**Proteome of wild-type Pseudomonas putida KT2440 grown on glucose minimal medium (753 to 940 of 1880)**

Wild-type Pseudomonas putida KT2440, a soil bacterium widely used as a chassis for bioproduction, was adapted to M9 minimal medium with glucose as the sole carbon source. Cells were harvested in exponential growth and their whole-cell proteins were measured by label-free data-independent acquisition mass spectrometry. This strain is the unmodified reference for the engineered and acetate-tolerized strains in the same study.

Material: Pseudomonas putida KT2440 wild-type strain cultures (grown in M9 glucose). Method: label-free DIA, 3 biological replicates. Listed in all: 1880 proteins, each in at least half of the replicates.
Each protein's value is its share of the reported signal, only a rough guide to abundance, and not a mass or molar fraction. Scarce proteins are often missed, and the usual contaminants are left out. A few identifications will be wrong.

{"Rank": 753, "Gene": "PP_4696", "Protein": "Nitrogen regulation protein NR(I)", "Amount (%)": 0.02}
{"Rank": 754, "Gene": "aroC", "Protein": "Chorismate synthase", "Amount (%)": 0.02}
{"Rank": 755, "Gene": "bglX", "Protein": "Periplasmic beta-glucosidase", "Amount (%)": 0.02}
{"Rank": 756, "Gene": "rsmH", "Protein": "Ribosomal RNA small subunit methyltransferase H", "Amount (%)": 0.02}
{"Rank": 757, "Gene": "cheV-3", "Protein": "Chemotaxis protein CheV", "Amount (%)": 0.02}
{"Rank": 758, "Gene": "PP_1309", "Protein": "Z-ring associated protein G", "Amount (%)": 0.02}
{"Rank": 759, "Gene": "zapE", "Protein": "Cell division protein ZapE", "Amount (%)": 0.019}
{"Rank": 760, "Gene": "dnaB", "Protein": "Replicative DNA helicase", "Amount (%)": 0.019}
{"Rank": 761, "Gene": "PP_4867", "Protein": "Branched-chain amino acid ABC transporter, periplasmic amino acid-binding protein", "Amount (%)": 0.019}
{"Rank": 762, "Gene": "PP_5184", "Protein": "Glutamine synthetase, putative", "Amount (%)": 0.019}
{"Rank": 763, "Gene": "PP_0183", "Protein": "Glutathione S-transferase family protein", "Amount (%)": 0.019}
{"Rank": 764, "Gene": "rlmL", "Protein": "Ribosomal RNA large subunit methyltransferase K/L", "Amount (%)": 0.019}
{"Rank": 765, "Gene": "PP_4570", "Protein": "Aspartyl/asparaginy/proline hydroxylase domain-containing protein", "Amount (%)": 0.019}
{"Rank": 766, "Gene": "pqqC", "Protein": "Pyrroloquinoline-quinone synthase", "Amount (%)": 0.019}
{"Rank": 767, "Gene": "PP_2364", "Protein": "Peptidase M14 domain-containing protein", "Amount (%)": 0.019}
{"Rank": 768, "Gene": "fabZ", "Protein": "3-hydroxyacyl-[acyl-carrier-protein] dehydratase FabZ", "Amount (%)": 0.019}
{"Rank": 769, "Gene": "thrB", "Protein": "Homoserine kinase", "Amount (%)": 0.019}
{"Rank": 770, "Gene": "PP_0640", "Protein": "ATPase AAA-type core domain-containing protein", "Amount (%)": 0.019}
{"Rank": 771, "Gene": "PP_2947", "Protein": "Transcriptional regulator MvaT, P16 subunit, putative", "Amount (%)": 0.019}
{"Rank": 772, "Gene": "fliD", "Protein": "Flagellar hook-associated protein 2", "Amount (%)": 0.019}
{"Rank": 773, "Gene": "dbpA", "Protein": "ATP-dependent RNA helicase DbpA", "Amount (%)": 0.019}
{"Rank": 774, "Gene": "PP_4704", "Protein": "DUF748 domain-containing protein", "Amount (%)": 0.019}
{"Rank": 775, "Gene": "ohr", "Protein": "Organic hydroperoxide resistance protein", "Amount (%)": 0.019}
{"Rank": 776, "Gene": "PP_2292", "Protein": "Uncharacterized protein", "Amount (%)": 0.019}
{"Rank": 777, "Gene": "PP_0321", "Protein": "L-threonine aldolase", "Amount (%)": 0.019}
{"Rank": 778, "Gene": "pqqB", "Protein": "Coenzyme PQQ synthesis protein B", "Amount (%)": 0.018}
{"Rank": 779, "Gene": "vacJ", "Protein": "VacJ lipoprotein", "Amount (%)": 0.018}
{"Rank": 780, "Gene": "aruG", "Protein": "Arginine N-succinyltransferase", "Amount (%)": 0.018}
{"Rank": 781, "Gene": "quiP", "Protein": "Acyl-homoserine lactone acylase QuiP", "Amount (%)": 0.018}
{"Rank": 782, "Gene": "kdsA1", "Protein": "2-dehydro-3-deoxyphosphooctonate aldolase 1", "Amount (%)": 0.018}
{"Rank": 783, "Gene": "PP_0725", "Protein": "TPR domain protein", "Amount (%)": 0.018}
{"Rank": 784, "Gene": "PP_4421", "Protein": "Aminotransferase, class III", "Amount (%)": 0.018}
{"Rank": 785, "Gene": "PP_1236", "Protein": "Glycine cleavage system transcriptional repressor, putative", "Amount (%)": 0.018}
{"Rank": 786, "Gene": "mnmA", "Protein": "tRNA-specific 2-thiouridylase MnmA", "Amount (%)": 0.018}
{"Rank": 787, "Gene": "xthA", "Protein": "Exodeoxyribonuclease III", "Amount (%)": 0.018}
{"Rank": 788, "Gene": "nudE", "Protein": "ADP compound hydrolase", "Amount (%)": 0.018}
{"Rank": 789, "Gene": "rpmD", "Protein": "Large ribosomal subunit protein uL30", "Amount (%)": 0.018}
{"Rank": 790, "Gene": "PP_4017", "Protein": "JmjC domain-containing protein", "Amount (%)": 0.018}
{"Rank": 791, "Gene": "PP_3761", "Protein": "Sensor histidine kinase/response regulator", "Amount (%)": 0.018}
{"Rank": 792, "Gene": "PP_2105", "Protein": "DUF883 domain-containing protein", "Amount (%)": 0.018}
{"Rank": 793, "Gene": "PP_0166", "Protein": "HlyD family secretion protein", "Amount (%)": 0.018}
{"Rank": 794, "Gene": "dnaE", "Protein": "DNA-directed DNA polymerase", "Amount (%)": 0.018}
{"Rank": 795, "Gene": "gcd", "Protein": "Glucose dehydrogenase (Pyrroloquinoline-quinone)", "Amount (%)": 0.018}
{"Rank": 796, "Gene": "algC", "Protein": "Phosphomannomutase/phosphoglucomutase", "Amount (%)": 0.018}
{"Rank": 797, "Gene": "PP_4720", "Protein": "RNA binding protein", "Amount (%)": 0.018}
{"Rank": 798, "Gene": "fadB", "Protein": "Fatty acid oxidation complex subunit alpha", "Amount (%)": 0.018}
{"Rank": 799, "Gene": "hemF", "Protein": "Oxygen-dependent coproporphyrinogen-III oxidase", "Amount (%)": 0.018}
{"Rank": 800, "Gene": "pet18", "Protein": "Aminopyrimidine aminohydrolase", "Amount (%)": 0.018}
{"Rank": 801, "Gene": "PP_1348", "Protein": "MutT/nudix family protein/thiamine-phosphate pyrophosphorylase, putative", "Amount (%)": 0.018}
{"Rank": 802, "Gene": "PP_4517", "Protein": "YecA family protein", "Amount (%)": 0.018}
{"Rank": 803, "Gene": "PP_0949", "Protein": "Nucleotide-binding protein PP_0949", "Amount (%)": 0.018}
{"Rank": 804, "Gene": "PP_1789", "Protein": "Hydrolase, haloacid dehalogenase-like family", "Amount (%)": 0.018}
{"Rank": 805, "Gene": "PP_2099", "Protein": "DUF469 domain-containing protein", "Amount (%)": 0.018}
{"Rank": 806, "Gene": "ttg2D", "Protein": "Toluene-tolerance protein", "Amount (%)": 0.018}
{"Rank": 807, "Gene": "era", "Protein": "GTPase Era", "Amount (%)": 0.018}
{"Rank": 808, "Gene": "PP_0173", "Protein": "Transcriptional factor-related protein", "Amount (%)": 0.018}
{"Rank": 809, "Gene": "ribA", "Protein": "GTP cyclohydrolase-2", "Amount (%)": 0.018}
{"Rank": 810, "Gene": "PP_4476", "Protein": "Topoisomerase II", "Amount (%)": 0.018}
{"Rank": 811, "Gene": "PP_0759", "Protein": "Peptidase M48 domain-containing protein", "Amount (%)": 0.018}
{"Rank": 812, "Gene": "PP_0428", "Protein": "HIT family protein", "Amount (%)": 0.018}
{"Rank": 813, "Gene": "PP_0203", "Protein": "Tabtoxinine-beta-lactam limiting dipeptidase, putative", "Amount (%)": 0.017}
{"Rank": 814, "Gene": "PP_1763", "Protein": "Oxidoreductase, short chain dehydrogenase/reductase family", "Amount (%)": 0.017}
{"Rank": 815, "Gene": "argA", "Protein": "Amino-acid acetyltransferase", "Amount (%)": 0.017}
{"Rank": 816, "Gene": "hsdR", "Protein": "Type I restriction-modification system, R subunit", "Amount (%)": 0.017}
{"Rank": 817, "Gene": "PP_5055", "Protein": "Rhodanese domain protein", "Amount (%)": 0.017}
{"Rank": 818, "Gene": "lysA-1", "Protein": "Diaminopimelate decarboxylase", "Amount (%)": 0.017}
{"Rank": 819, "Gene": "PP_1992", "Protein": "Semialdehyde dehydrogenase family protein", "Amount (%)": 0.017}
{"Rank": 820, "Gene": "PP_3547", "Protein": "Oxidoreductase, short chain dehydrogenase/reductase family", "Amount (%)": 0.017}
{"Rank": 821, "Gene": "PP_3754", "Protein": "Beta-ketothiolase", "Amount (%)": 0.017}
{"Rank": 822, "Gene": "lnt", "Protein": "Apolipoprotein N-acyltransferase", "Amount (%)": 0.017}
{"Rank": 823, "Gene": "PP_5084", "Protein": "Penicillin-binding protein", "Amount (%)": 0.017}
{"Rank": 824, "Gene": "gshA", "Protein": "Glutamate--cysteine ligase", "Amount (%)": 0.017}
{"Rank": 825, "Gene": "PP_3649", "Protein": "Transcriptional regulator, GntR family", "Amount (%)": 0.017}
{"Rank": 826, "Gene": "PP_3530", "Protein": "S-ureidoglycine aminohydrolase", "Amount (%)": 0.017}
{"Rank": 827, "Gene": "nadB", "Protein": "L-aspartate oxidase", "Amount (%)": 0.017}
{"Rank": 828, "Gene": "nadK", "Protein": "NAD kinase", "Amount (%)": 0.017}
{"Rank": 829, "Gene": "catA", "Protein": "Catechol 1,2-dioxygenase", "Amount (%)": 0.017}
{"Rank": 830, "Gene": "elbB", "Protein": "Enhancing lycopene biosynthesis protein 2", "Amount (%)": 0.017}
{"Rank": 831, "Gene": "PP_4260", "Protein": "FixH family protein", "Amount (%)": 0.017}
{"Rank": 832, "Gene": "PP_4104", "Protein": "Glutathione S-transferase family protein", "Amount (%)": 0.017}
{"Rank": 833, "Gene": "gcvT", "Protein": "Aminomethyltransferase", "Amount (%)": 0.017}
{"Rank": 834, "Gene": "PP_1756", "Protein": "DUF2059 domain-containing protein", "Amount (%)": 0.017}
{"Rank": 835, "Gene": "PP_5393", "Protein": "Metal-binding chaperone", "Amount (%)": 0.017}
{"Rank": 836, "Gene": "glxR", "Protein": "2-hydroxy-3-oxopropionate reductase", "Amount (%)": 0.017}
{"Rank": 837, "Gene": "ttg2C", "Protein": "Toluene tolerance ABC transporter, periplasmic substrate-binding protein", "Amount (%)": 0.017}
{"Rank": 838, "Gene": "ribD", "Protein": "Riboflavin biosynthesis protein RibD", "Amount (%)": 0.017}
{"Rank": 839, "Gene": "PP_1078", "Protein": "ABC transporter, ATP-binding protein, putative", "Amount (%)": 0.016}
{"Rank": 840, "Gene": "PP_4802", "Protein": "UPF0250 protein PP_4802", "Amount (%)": 0.016}
{"Rank": 841, "Gene": "PP_0574", "Protein": "DNA-binding response regulator, LuxR family", "Amount (%)": 0.016}
{"Rank": 842, "Gene": "PP_0112", "Protein": "ABC transporter, periplasmic binding protein, putative", "Amount (%)": 0.016}
{"Rank": 843, "Gene": "PP_5112", "Protein": "Zinc protease, putative", "Amount (%)": 0.016}
{"Rank": 844, "Gene": "PP_5392", "Protein": "Beta-propeller fold lactonase family protein", "Amount (%)": 0.016}
{"Rank": 845, "Gene": "prfA", "Protein": "Peptide chain release factor 1", "Amount (%)": 0.016}
{"Rank": 846, "Gene": "cspA-1", "Protein": "Cold shock protein CspA", "Amount (%)": 0.016}
{"Rank": 847, "Gene": "trpG", "Protein": "Anthranilate synthase, component II", "Amount (%)": 0.016}
{"Rank": 848, "Gene": "PP_4198", "Protein": "OmpA family protein", "Amount (%)": 0.016}
{"Rank": 849, "Gene": "PP_0657", "Protein": "Amino acid ABC transporter, periplasmic amino acid-binding protein, putative", "Amount (%)": 0.016}
{"Rank": 850, "Gene": "chrR", "Protein": "Quinone reductase", "Amount (%)": 0.016}
{"Rank": 851, "Gene": "ccoN-1", "Protein": "Cytochrome c oxidase, cbb3-type, subunit I", "Amount (%)": 0.016}
{"Rank": 852, "Gene": "mreC", "Protein": "Rod shape determining protein MreC", "Amount (%)": 0.016}
{"Rank": 853, "Gene": "atpB", "Protein": "ATP synthase subunit a", "Amount (%)": 0.016}
{"Rank": 854, "Gene": "PP_1232", "Protein": "Putative beta-barrel assembly-enhancing protease", "Amount (%)": 0.016}
{"Rank": 855, "Gene": "PP_3765", "Protein": "Transcriptional regulator MvaT, P16 subunit, putative", "Amount (%)": 0.016}
{"Rank": 856, "Gene": "PP_2331", "Protein": "Inactive transglutaminase fused to 7 transmembrane helices", "Amount (%)": 0.016}
{"Rank": 857, "Gene": "fmt", "Protein": "Methionyl-tRNA formyltransferase", "Amount (%)": 0.016}
{"Rank": 858, "Gene": "PP_4682", "Protein": "Lipoprotein, putative", "Amount (%)": 0.016}
{"Rank": 859, "Gene": "phoP", "Protein": "Transcriptional regulatory protein PhoP", "Amount (%)": 0.016}
{"Rank": 860, "Gene": "PP_4787", "Protein": "PhoH family protein", "Amount (%)": 0.016}
{"Rank": 861, "Gene": "rlmB", "Protein": "23S rRNA (guanosine-2'-O-)-methyltransferase RlmB", "Amount (%)": 0.016}
{"Rank": 862, "Gene": "cspD", "Protein": "Cold-shock protein CspD", "Amount (%)": 0.016}
{"Rank": 863, "Gene": "pyrR", "Protein": "Transcriptional regulator PyrR", "Amount (%)": 0.016}
{"Rank": 864, "Gene": "PP_1518", "Protein": "DUF4197 domain-containing protein", "Amount (%)": 0.016}
{"Rank": 865, "Gene": "mvaB", "Protein": "Hydroxymethylglutaryl-CoA lyase", "Amount (%)": 0.016}
{"Rank": 866, "Gene": "PP_5196", "Protein": "Iron ABC transporter, periplasmic iron-binding protein, putative", "Amount (%)": 0.016}
{"Rank": 867, "Gene": "pcnB", "Protein": "Poly(A) polymerase I", "Amount (%)": 0.015}
{"Rank": 868, "Gene": "PP_1901", "Protein": "UPF0434 protein PP_1901", "Amount (%)": 0.015}
{"Rank": 869, "Gene": "cumA", "Protein": "Multicopper oxidase", "Amount (%)": 0.015}
{"Rank": 870, "Gene": "nusB", "Protein": "Transcription antitermination protein NusB", "Amount (%)": 0.015}
{"Rank": 871, "Gene": "PP_4315", "Protein": "Phenazine biosynthesis protein, PhzF family", "Amount (%)": 0.015}
{"Rank": 872, "Gene": "PP_2238", "Protein": "Peptidase, M24 family protein", "Amount (%)": 0.015}
{"Rank": 873, "Gene": "infA", "Protein": "Translation initiation factor IF-1", "Amount (%)": 0.015}
{"Rank": 874, "Gene": "pdxH", "Protein": "Pyridoxine/pyridoxamine 5'-phosphate oxidase", "Amount (%)": 0.015}
{"Rank": 875, "Gene": "tolQ", "Protein": "Biopolymer transport protein TolQ", "Amount (%)": 0.015}
{"Rank": 876, "Gene": "braF", "Protein": "Branched-chain amino acid ABC transporter, ATP-binding protein", "Amount (%)": 0.015}
{"Rank": 877, "Gene": "PP_0852", "Protein": "Transcriptional regulator, Cro/CI family", "Amount (%)": 0.015}
{"Rank": 878, "Gene": "hprA", "Protein": "Glycerate dehydrogenase", "Amount (%)": 0.015}
{"Rank": 879, "Gene": "PP_4919", "Protein": "MutT/nudix family protein", "Amount (%)": 0.015}
{"Rank": 880, "Gene": "msbA", "Protein": "ATP-dependent lipid A-core flippase", "Amount (%)": 0.015}
{"Rank": 881, "Gene": "PP_0111", "Protein": "Sco1/SenC family protein", "Amount (%)": 0.015}
{"Rank": 882, "Gene": "PP_3699", "Protein": "Uncharacterized protein", "Amount (%)": 0.015}
{"Rank": 883, "Gene": "PP_0370", "Protein": "Acyl-CoA dehydrogenase family protein", "Amount (%)": 0.015}
{"Rank": 884, "Gene": "PP_1060", "Protein": "Glutamate synthase, large subunit, putative", "Amount (%)": 0.015}
{"Rank": 885, "Gene": "trmA", "Protein": "tRNA/tmRNA (uracil-C(5))-methyltransferase", "Amount (%)": 0.015}
{"Rank": 886, "Gene": "ppc", "Protein": "Phosphoenolpyruvate carboxylase", "Amount (%)": 0.015}
{"Rank": 887, "Gene": "nfuA", "Protein": "Fe/S biogenesis protein NfuA", "Amount (%)": 0.015}
{"Rank": 888, "Gene": "gacA", "Protein": "DNA-binding response regulator GacA", "Amount (%)": 0.015}
{"Rank": 889, "Gene": "PP_1816", "Protein": "Alcohol dehydrogenase, zinc-containing", "Amount (%)": 0.015}
{"Rank": 890, "Gene": "PP_2936", "Protein": "ABC transporter, ATP-binding protein", "Amount (%)": 0.015}
{"Rank": 891, "Gene": "PP_0017", "Protein": "Transcriptional regulator MvaT, P16 subunit, putative", "Amount (%)": 0.015}
{"Rank": 892, "Gene": "pvdE", "Protein": "Pyoverdine ABC export system, permease/ATP-binding protein", "Amount (%)": 0.014}
{"Rank": 893, "Gene": "ttgC", "Protein": "Probable efflux pump outer membrane protein TtgC", "Amount (%)": 0.014}
{"Rank": 894, "Gene": "PP_0165", "Protein": "GGDEF domain protein", "Amount (%)": 0.014}
{"Rank": 895, "Gene": "ilvA-2", "Protein": "L-threonine dehydratase", "Amount (%)": 0.014}
{"Rank": 896, "Gene": "PP_4911", "Protein": "ABC-type transport auxiliary lipoprotein component domain-containing protein", "Amount (%)": 0.014}
{"Rank": 897, "Gene": "prmB", "Protein": "50S ribosomal protein L3 glutamine methyltransferase", "Amount (%)": 0.014}
{"Rank": 898, "Gene": "PP_3997", "Protein": "Glycosyl transferase, putative", "Amount (%)": 0.014}
{"Rank": 899, "Gene": "PP_0888", "Protein": "Response regulator", "Amount (%)": 0.014}
{"Rank": 900, "Gene": "PP_1358", "Protein": "Heme iron utilization protein", "Amount (%)": 0.014}
{"Rank": 901, "Gene": "PP_1821", "Protein": "Glutathione S-transferase family protein", "Amount (%)": 0.014}
{"Rank": 902, "Gene": "PP_0259", "Protein": "Hydrolase, haloacid dehalogenase-like family", "Amount (%)": 0.014}
{"Rank": 903, "Gene": "rsmA", "Protein": "Ribosomal RNA small subunit methyltransferase A", "Amount (%)": 0.014}
{"Rank": 904, "Gene": "murD", "Protein": "UDP-N-acetylmuramoylalanine--D-glutamate ligase", "Amount (%)": 0.014}
{"Rank": 905, "Gene": "pip", "Protein": "Proline iminopeptidase", "Amount (%)": 0.014}
{"Rank": 906, "Gene": "PP_4766", "Protein": "ATP-dependent RNA helicase, DEAD box family", "Amount (%)": 0.014}
{"Rank": 907, "Gene": "ndh", "Protein": "NADH dehydrogenase", "Amount (%)": 0.014}
{"Rank": 908, "Gene": "PP_0820", "Protein": "Acetyltransferase, GNAT family", "Amount (%)": 0.014}
{"Rank": 909, "Gene": "PP_1066", "Protein": "Sigma-54 dependent response regulator", "Amount (%)": 0.014}
{"Rank": 910, "Gene": "betB", "Protein": "Betaine aldehyde dehydrogenase", "Amount (%)": 0.014}
{"Rank": 911, "Gene": "PP_2144", "Protein": "Transcriptional regulator, TetR family", "Amount (%)": 0.014}
{"Rank": 912, "Gene": "lpxB", "Protein": "Lipid-A-disaccharide synthase", "Amount (%)": 0.014}
{"Rank": 913, "Gene": "hisI", "Protein": "Phosphoribosyl-AMP cyclohydrolase", "Amount (%)": 0.014}
{"Rank": 914, "Gene": "PP_4575", "Protein": "Urea amidolyase-related protein", "Amount (%)": 0.014}
{"Rank": 915, "Gene": "glgX", "Protein": "Glycogen operon protein GlgX homolog", "Amount (%)": 0.014}
{"Rank": 916, "Gene": "PP_1790", "Protein": "Acylneuraminate cytidylyltransferase, putative", "Amount (%)": 0.014}
{"Rank": 917, "Gene": "PP_2536", "Protein": "Glutathione S-transferase family protein", "Amount (%)": 0.014}
{"Rank": 918, "Gene": "betA", "Protein": "Oxygen-dependent choline dehydrogenase", "Amount (%)": 0.014}
{"Rank": 919, "Gene": "mscL", "Protein": "Large-conductance mechanosensitive channel", "Amount (%)": 0.014}
{"Rank": 920, "Gene": "glpK", "Protein": "Glycerol kinase", "Amount (%)": 0.014}
{"Rank": 921, "Gene": "PP_2442", "Protein": "UPF0502 protein PP_2442", "Amount (%)": 0.014}
{"Rank": 922, "Gene": "ttcA", "Protein": "tRNA-cytidine(32) 2-sulfurtransferase", "Amount (%)": 0.014}
{"Rank": 923, "Gene": "astB", "Protein": "N-succinylarginine dihydrolase", "Amount (%)": 0.014}
{"Rank": 924, "Gene": "PP_1190", "Protein": "DUF1456 family protein", "Amount (%)": 0.013}
{"Rank": 925, "Gene": "cysA", "Protein": "Sulfate/thiosulfate import ATP-binding protein CysA", "Amount (%)": 0.013}
{"Rank": 926, "Gene": "hflD", "Protein": "High frequency lysogenization protein HflD homolog", "Amount (%)": 0.013}
{"Rank": 927, "Gene": "PP_0126", "Protein": "Cytochrome c4", "Amount (%)": 0.013}
{"Rank": 928, "Gene": "apt", "Protein": "Adenine phosphoribosyltransferase", "Amount (%)": 0.013}
{"Rank": 929, "Gene": "pdxJ", "Protein": "Pyridoxine 5'-phosphate synthase", "Amount (%)": 0.013}
{"Rank": 930, "Gene": "hisF", "Protein": "Imidazole glycerol phosphate synthase subunit HisF", "Amount (%)": 0.013}
{"Rank": 931, "Gene": "cheY", "Protein": "Chemotaxis protein CheY", "Amount (%)": 0.013}
{"Rank": 932, "Gene": "PP_3922", "Protein": "SohB protein, peptidase U7 family", "Amount (%)": 0.013}
{"Rank": 933, "Gene": "glnD", "Protein": "Bifunctional uridylyltransferase/uridylyl-removing enzyme", "Amount (%)": 0.013}
{"Rank": 934, "Gene": "nagZ", "Protein": "Beta-hexosaminidase", "Amount (%)": 0.013}
{"Rank": 935, "Gene": "PP_0482", "Protein": "Ferroxidase", "Amount (%)": 0.013}
{"Rank": 936, "Gene": "PP_3406", "Protein": "Acetyltransferase, GNAT family", "Amount (%)": 0.013}
{"Rank": 937, "Gene": "PP_2007", "Protein": "P-47-related protein", "Amount (%)": 0.013}
{"Rank": 938, "Gene": "PP_0858", "Protein": "Aminotransferase, class I", "Amount (%)": 0.013}
{"Rank": 939, "Gene": "PP_4639", "Protein": "CobW/P47K family protein", "Amount (%)": 0.013}
{"Rank": 940, "Gene": "ahpF", "Protein": "Alkyl hydroperoxide reductase subunit F", "Amount (%)": 0.013}